## Pleckstrin homology domain containing A5 (Plekha5), Rattus norvegicus

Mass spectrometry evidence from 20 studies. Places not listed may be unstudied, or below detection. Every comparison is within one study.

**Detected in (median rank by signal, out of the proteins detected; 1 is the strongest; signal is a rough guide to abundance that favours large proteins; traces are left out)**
medial prefrontal cortex; no. 1300 of 4500 (1 study)
heart primordium; no. 1900 of 7200 (1 study)
Sertoli cells; no. 1700 of 4400 (1 study)
spermatids; no. 1900 of 4200 (1 study)
primitive heart tube; no. 2600 of 7100 (1 study)
hippocampus; no. 2700 of 6800 (4 studies, 2100 to 3700)
kidney; no. 2900 of 7300 (3 studies, 2800 to 3100)
spermatocytes; no. 2300 of 4300 (1 study)
nucleus accumbens; no. 2800 of 5900 (2 studies, 2400 to 3200)
INS-1 cells; no. 2600 of 5000 (1 study)
frontal cortex; no. 3300 of 6700 (1 study)
neurointermediate lobe of pituitary; no. 3600 of 7000 (1 study)
testis; no. 3300 of 5600 (1 study)
heart; no. 3600 of 6500 (2 studies, 3400 to 3700)
kidney tubules; no. 3500 of 5900 (1 study)
cardiomyocytes; no. 3600 of 5500 (1 study)
lung; no. 4400 of 7600 (2 studies, 3400 to 5400)
INS-1E cells; no. 5200 of 10000 (1 study)
bone marrow mesenchymal stromal cells; no. 4400 of 7300 (1 study)
glomerulus; no. 4100 of 6200 (1 study)

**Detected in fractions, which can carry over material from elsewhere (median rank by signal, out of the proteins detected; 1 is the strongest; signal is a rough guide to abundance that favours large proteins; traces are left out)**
INS-1E cells, nucleus; no. 2200 of 9300 (1 study)

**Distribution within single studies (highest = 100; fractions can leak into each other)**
fractions of INS-1E cells: nucleus 100, membranes 25, whole 22, cytoplasm 16

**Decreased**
angiotumoroids of primary rat breast tumor cells co-cultured with adipose-derived microvascular fragments in low-attachment culture vs spheroids of rat adipose-derived microvascular fragments grown in low-attachment culture | angiotumoroid (tumor cells plus microvascular fragments) vs microvascular fragment spheroid | 2.2× (n=4)

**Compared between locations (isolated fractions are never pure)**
Rattus norvegicus INS-1E cells | cytoplasm vs total lysate | 1.7× lower (n=3)
Rattus norvegicus INS-1E cells | nucleus vs total lysate | 4.3× higher (n=3)
Rattus norvegicus | lung vs kidney | 1.5× lower (n=4)